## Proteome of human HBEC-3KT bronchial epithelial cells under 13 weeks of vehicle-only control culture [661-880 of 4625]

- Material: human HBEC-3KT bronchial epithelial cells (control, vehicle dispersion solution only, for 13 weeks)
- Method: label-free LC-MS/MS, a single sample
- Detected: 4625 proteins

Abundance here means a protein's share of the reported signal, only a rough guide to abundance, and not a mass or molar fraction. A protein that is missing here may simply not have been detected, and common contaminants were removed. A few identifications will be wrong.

gene,protein_id,protein_name,share (ppm)
ITGA3,P26006,Integrin alpha-3,220
PFKL,P17858,"ATP-dependent 6-phosphofructokinase, liver type",220
U2AF2,P26368,Splicing factor U2AF 65 kDa subunit,220
SSB,P05455,Lupus La protein,220
SRRM2,Q9UQ35,Serine/arginine repetitive matrix protein 2,220
RPL26,P61254,Large ribosomal subunit protein uL24,220
UBE2I,P63279,SUMO-conjugating enzyme UBC9,220
SNRPB/SNRPN,P14678,Small nuclear ribonucleoprotein-associated proteins B and B',220
DEK,P35659,Protein DEK,220
P4HA2,O15460,Prolyl 4-hydroxylase subunit alpha-2,210
SSRP1,Q08945,FACT complex subunit SSRP1,210
EIF4G2,P78344,Eukaryotic translation initiation factor 4 gamma 2,210
RAP1B/RAP1BL,P61224,Ras-related protein Rap-1b,210
RAP1GDS1,P52306,Rap1 GTPase-GDP dissociation stimulator 1,210
LARP1,Q6PKG0,La-related protein 1,210
SLIRP,Q9GZT3,"SRA stem-loop-interacting RNA-binding protein, mitochondrial",210
ARCN1,P48444,Coatomer subunit delta,210
GARS1,P41250,Glycine--tRNA ligase,210
DDX46,A0A0C4DG89,Probable ATP-dependent RNA helicase DDX46,210
RPS6KA1,Q15418,Ribosomal protein S6 kinase alpha-1,210
UCHL3,P15374,Ubiquitin carboxyl-terminal hydrolase isozyme L3,210
PITPNB,P48739,Phosphatidylinositol transfer protein beta isoform,210
GTF2I,P78347,General transcription factor II-I,210
TFG,Q92734,Protein TFG,210
RPS28,P62857,Small ribosomal subunit protein eS28,210
PABPC4,Q13310,Polyadenylate-binding protein 4,210
CPNE1,Q99829,Copine-1,210
SEPTIN7,Q16181,Septin-7,210
PPL,O60437,Periplakin,210
TFRC,P02786,Transferrin receptor protein 1,210
UBE2L3,P68036,Ubiquitin-conjugating enzyme E2 L3,210
RPS27,P42677,Small ribosomal subunit protein eS27,200
EIF5,P55010,Eukaryotic translation initiation factor 5,200
TNPO1,Q92973,Transportin-1,200
PCMT1,P22061,Protein-L-isoaspartate(D-aspartate) O-methyltransferase,200
GLO1,Q04760,Lactoylglutathione lyase,200
ANP32A,P39687,Acidic leucine-rich nuclear phosphoprotein 32 family member A,200
FGFBP1,Q14512,Fibroblast growth factor-binding protein 1,200
SEPTIN11,Q9NVA2,Septin-11,200
VDAC3,Q9Y277,Non-selective voltage-gated ion channel VDAC3,200
PC,P11498,"Pyruvate carboxylase, mitochondrial",200
LASP1,Q14847,LIM and SH3 domain protein 1,200
S100A9,P06702,Protein S100-A9,200
MANF,P55145,Mesencephalic astrocyte-derived neurotrophic factor,200
RPL35A,P18077,Large ribosomal subunit protein eL33,200
AHSA1,O95433,Activator of 90 kDa heat shock protein ATPase homolog 1,200
HNRNPH3,P31942,Heterogeneous nuclear ribonucleoprotein H3,200
PSMA2,P25787,Proteasome subunit alpha type-2,200
TGM2,P21980,Protein-glutamine gamma-glutamyltransferase 2,200
HUWE1,Q7Z6Z7,E3 ubiquitin-protein ligase HUWE1,200
NAPA,P54920,Alpha-soluble NSF attachment protein,200
UBR4,Q5T4S7,E3 ubiquitin-protein ligase UBR4,200
PSAT1,Q9Y617,Phosphoserine aminotransferase,200
SRSF6,Q13247,Serine/arginine-rich splicing factor 6,200
HEXB,P07686,Beta-hexosaminidase subunit beta,200
ARHGDIB,P52566,Rho GDP-dissociation inhibitor 2,200
DNAJA1,P31689,DnaJ homolog subfamily A member 1,200
SFXN1,Q9H9B4,Sideroflexin-1,200
UGGT1,Q9NYU2,UDP-glucose:glycoprotein glucosyltransferase 1,200
KPNA2,P52292,Importin subunit alpha-1,190
RRM1,P23921,Ribonucleoside-diphosphate reductase large subunit,190
PSME2,Q9UL46,Proteasome activator complex subunit 2,190
STOM,P27105,Stomatin,190
STOML2,Q9UJZ1,"Stomatin-like protein 2, mitochondrial",190
FMC1/LUC7L2,Q96HJ9,Protein FMC1 homolog,190
OGDH,Q02218,2-oxoglutarate dehydrogenase complex component E1,190
MYO18A,Q92614,Unconventional myosin-XVIIIa,190
NOP2,P46087,28S rRNA (cytosine(4447)-C(5))-methyltransferase,190
PSMD12,O00232,26S proteasome non-ATPase regulatory subunit 12,190
MGST1,P10620,Microsomal glutathione S-transferase 1,190
ANP32B,Q92688,Acidic leucine-rich nuclear phosphoprotein 32 family member B,190
EIF3G,O75821,Eukaryotic translation initiation factor 3 subunit G,190
ATP5F1C,P36542,"ATP synthase F(1) complex subunit gamma, mitochondrial",190
PRRC2C,Q9Y520,Protein PRRC2C,190
S100A8,P05109,Protein S100-A8,190
SAFB,Q15424,Scaffold attachment factor B1,190
DYNLL1,P63167,"Dynein light chain 1, cytoplasmic",190
SEC31A,O94979,Protein transport protein Sec31A,190
LMAN1,P49257,Protein ERGIC-53,190
TOMM40,O96008,Mitochondrial import receptor subunit TOM40 homolog,190
ACAT1,P24752,"Acetyl-CoA acetyltransferase, mitochondrial",190
CTSC,P53634,Dipeptidyl peptidase 1,190
RPS23,P62266,Small ribosomal subunit protein uS12,190
EIF3M,Q7L2H7,Eukaryotic translation initiation factor 3 subunit M,190
GSS,P48637,Glutathione synthetase,190
SRM,P19623,Spermidine synthase,190
ANXA7,P20073,Annexin A7,180
PPA2,Q9H2U2,"Inorganic pyrophosphatase 2, mitochondrial",180
DBN1,Q16643,Drebrin,180
GLG1,Q92896,Golgi apparatus protein 1,180
CDC37,Q16543,Hsp90 co-chaperone Cdc37,180
TUBA1A,Q71U36,Tubulin alpha-1A chain,180
HNRNPA0,Q13151,Heterogeneous nuclear ribonucleoprotein A0,180
TMED9,Q9BVK6,Transmembrane emp24 domain-containing protein 9,180
PUF60,Q9UHX1,Poly(U)-binding-splicing factor PUF60,180
SEC23B,Q15437,Protein transport protein Sec23B,180
HMOX2,P30519,Heme oxygenase 2,180
CAT,P04040,Catalase,180
RCN1,Q15293,Reticulocalbin-1,180
TOP2A,P11388,DNA topoisomerase 2-alpha,180
SNU13,P55769,NHP2-like protein 1,180
FARSA,Q9Y285,Phenylalanine--tRNA ligase alpha subunit,180
SUGT1,Q9Y2Z0,Protein SGT1 homolog,180
CSNK2A1/CSNK2A3,P68400,Casein kinase II subunit alpha,180
HLA-A,P04439,"HLA class I histocompatibility antigen, A alpha chain",180
HSPA4L,O95757,Heat shock 70 kDa protein 4L,180
TXNRD1,Q16881,"Thioredoxin reductase 1, cytoplasmic",180
ACTR1A,P61163,Alpha-centractin,180
MAT2B,Q9NZL9,Methionine adenosyltransferase 2 subunit beta,180
STAT1,P42224,Signal transducer and activator of transcription 1-alpha/beta,180
UBA6,A0AVT1,Ubiquitin-like modifier-activating enzyme 6,180
RAB5C,P51148,Ras-related protein Rab-5C,180
STMN1,P16949,Stathmin,180
BUB3,O43684,Mitotic checkpoint protein BUB3,180
HSD17B10,Q99714,3-hydroxyacyl-CoA dehydrogenase type-2,180
BAG3,O95817,BAG family molecular chaperone regulator 3,180
PRDX4,Q13162,Peroxiredoxin-4,180
KHDRBS1,Q07666,"KH domain-containing, RNA-binding, signal transduction-associated protein 1",180
TRIP6,Q15654,Thyroid receptor-interacting protein 6,180
PFKM,P08237,"ATP-dependent 6-phosphofructokinase, muscle type",180
DBNL,Q9UJU6,Drebrin-like protein,180
PDCD5,O14737,Programmed cell death protein 5,180
TCOF1,Q13428,Treacle protein,180
HK2,P52789,Hexokinase-2,180
API5,Q9BZZ5,Apoptosis inhibitor 5,180
CYB5R3,P00387,NADH-cytochrome b5 reductase 3,180
TUBA1C,Q9BQE3,Tubulin alpha-1C chain,180
FAM120A,Q9NZB2,Constitutive coactivator of PPAR-gamma-like protein 1,170
SPATS2L,Q9NUQ6,SPATS2-like protein,170
GNB2,P62879,Guanine nucleotide-binding protein G(I)/G(S)/G(T) subunit beta-2,170
LDLR,P01130,Low-density lipoprotein receptor,170
FAF2,Q96CS3,FAS-associated factor 2,170
PREP,P48147,Prolyl endopeptidase,170
APEH,P13798,Acylamino-acid-releasing enzyme,170
SRSF2,Q01130,Serine/arginine-rich splicing factor 2,170
PKP3,Q9Y446,Plakophilin-3,170
RALY,Q9UKM9,RNA-binding protein Raly,170
SMC1A,Q14683,Structural maintenance of chromosomes protein 1A,170
ERP44,Q9BS26,Endoplasmic reticulum resident protein 44,170
SLC7A5,Q01650,Large neutral amino acids transporter small subunit 1,170
CD109,Q6YHK3,CD109 antigen,170
ZNF185,O15231,Zinc finger protein 185,170
UBE2K,P61086,Ubiquitin-conjugating enzyme E2 K,170
NUP93,Q8N1F7,Nuclear pore complex protein Nup93,170
PES1,O00541,Pescadillo homolog,170
FADS2,O95864,Acyl-CoA 6-desaturase,170
FXR1,P51114,RNA-binding protein FXR1,170
USP5,P45974,Ubiquitin carboxyl-terminal hydrolase 5,170
WARS1,P23381,"Tryptophan--tRNA ligase, cytoplasmic",170
DPP3,Q9NY33,Dipeptidyl peptidase 3,170
NAT10,Q9H0A0,RNA cytidine acetyltransferase,170
NUDT5,Q9UKK9,ADP-sugar pyrophosphatase,170
ABCF1,Q8NE71,ATP-binding cassette sub-family F member 1,170
ANXA11,P50995,Annexin A11,160
ATAD3A,Q9NVI7,ATPase family AAA domain-containing protein 3A,160
PGM2,Q96G03,Phosphopentomutase,160
RPL35,P42766,Large ribosomal subunit protein uL29,160
ELOC,Q15369,Elongin-C,160
MTCH2,Q9Y6C9,Mitochondrial carrier homolog 2,160
PITRM1,Q5JRX3,"Presequence protease, mitochondrial",160
ADSS2,P30520,Adenylosuccinate synthetase isozyme 2,160
MARCKS,P29966,Myristoylated alanine-rich C-kinase substrate,160
CDKN2A,P42771,Cyclin-dependent kinase inhibitor 2A,160
HPRT1,P00492,Hypoxanthine-guanine phosphoribosyltransferase,160
DCTN2,Q13561,Dynactin subunit 2,160
TWF2,Q6IBS0,Twinfilin-2,160
MYH4,Q9Y623,Myosin-4,160
BOLA2,Q9H3K6,BolA-like protein 2,160
GTPBP4,Q9BZE4,GTP-binding protein 4,160
RPS26/RPS26P11,P62854,Small ribosomal subunit protein eS26,160
PSMB6,P28072,Proteasome subunit beta type-6,160
ACADVL,P49748,"Very long-chain specific acyl-CoA dehydrogenase, mitochondrial",160
BZW1,Q7L1Q6,eIF5-mimic protein 2,160
SRP9,P49458,Signal recognition particle 9 kDa protein,160
P4HA1,P13674,Prolyl 4-hydroxylase subunit alpha-1,160
SRSF7,Q16629,Serine/arginine-rich splicing factor 7,160
CLTB,P09497,Clathrin light chain B,160
USO1,O60763,General vesicular transport factor p115,160
GYS1,P13807,"Glycogen [starch] synthase, muscle",160
DCTN1,Q14203,Dynactin subunit 1,160
COPS7B,Q9H9Q2,COP9 signalosome complex subunit 7b,160
IDH3A,P50213,"Isocitrate dehydrogenase [NAD] subunit alpha, mitochondrial",160
SCP2,P22307,Sterol carrier protein 2,160
XRN2,Q9H0D6,5'-3' exoribonuclease 2,160
SNRPD2,P62316,Small nuclear ribonucleoprotein Sm D2,160
NAP1L4,Q99733,Nucleosome assembly protein 1-like 4,160
PRPS2,P11908,Ribose-phosphate pyrophosphokinase 2,160
RBM3,P98179,RNA-binding protein 3,160
COPE,O14579,Coatomer subunit epsilon,160
COPS4,Q9BT78,COP9 signalosome complex subunit 4,160
TJP2,Q9UDY2,Tight junction protein 2,160
RECQL,P46063,ATP-dependent DNA helicase Q1,160
KPNA6,O60684,Importin subunit alpha-7,160
DYNC1I2,Q13409,Cytoplasmic dynein 1 intermediate chain 2,150
PSMD7,P51665,26S proteasome non-ATPase regulatory subunit 7,150
EIF1AX/EIF1AY,P47813,"Eukaryotic translation initiation factor 1A, X-chromosomal",150
SF3A3,Q12874,Splicing factor 3A subunit 3,150
ETHE1,O95571,"Persulfide dioxygenase ETHE1, mitochondrial",150
CLUH,K7EIG1,Clustered mitochondria homolog,150
B4DLN1,B4DLN1,Mitochondrial dicarboxylate carrier,150
ELOB,Q15370,Elongin-B,150
ARPC5,O15511,Actin-related protein 2/3 complex subunit 5,150
HDAC2,Q92769,Histone deacetylase 2,150
TECR,Q9NZ01,Very-long-chain enoyl-CoA reductase,150
KCTD12,Q96CX2,BTB/POZ domain-containing protein KCTD12,150
STAT3,P40763,Signal transducer and activator of transcription 3,150
S100A6,P06703,Protein S100-A6,150
GNPDA1,P46926,Glucosamine-6-phosphate deaminase 1,150
JPT1,Q9UK76,Jupiter microtubule associated homolog 1,150
SEC13,P55735,Protein SEC13 homolog,150
NUDT21,O43809,Cleavage and polyadenylation specificity factor subunit 5,150
U2AF1,Q01081,Splicing factor U2AF 35 kDa subunit,150
SYAP1,Q96A49,Synapse-associated protein 1,150
RPL28,P46779,Large ribosomal subunit protein eL28,150
PRMT5,O14744,Protein arginine N-methyltransferase 5,150
SIL1,Q9H173,Nucleotide exchange factor SIL1,150
PDHB,P11177,"Pyruvate dehydrogenase E1 component subunit beta, mitochondrial",150
AGR2,O95994,Anterior gradient protein 2 homolog,150
NUTF2,P61970,Nuclear transport factor 2,150
FBXO2,Q9UK22,F-box only protein 2,150